TG 18:1_20:5_20:5

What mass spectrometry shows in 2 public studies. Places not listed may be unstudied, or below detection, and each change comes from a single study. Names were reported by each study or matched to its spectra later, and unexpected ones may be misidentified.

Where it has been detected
whole organism (Caenorhabditis elegans)	1 study
feces (Mus musculus)	1 study
small intestine (Mus musculus)	1 study
white adipose tissue (Mus musculus)	1 study

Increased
whole Caenorhabditis elegans worms fed RNAi bacteria; day 12 vs day 2 of adulthood, control RNAi: 6.6-fold (n=5)

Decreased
whole Caenorhabditis elegans worms fed RNAi bacteria; tif-IA RNAi vs control RNAi, day 12 of adulthood: 2.3-fold (n=5)